## Plasmodium falciparum PDX2 – Pyridoxal 5'-phosphate synthase subunit PDX2

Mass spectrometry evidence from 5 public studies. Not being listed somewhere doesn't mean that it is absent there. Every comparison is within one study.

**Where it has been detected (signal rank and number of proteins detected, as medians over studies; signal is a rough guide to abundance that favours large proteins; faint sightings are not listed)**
- cultured cells; no. 470 of 3800 (2 studies, 260 to 690)
- asexual blood stage (Plasmodium falciparum with Homo sapiens); no. 630 of 5900 (1 study)
- ookinetes; no. 540 of 1400 (1 study)
- gametocytes; no. 980 of 3300 (2 studies, 260 to 1700)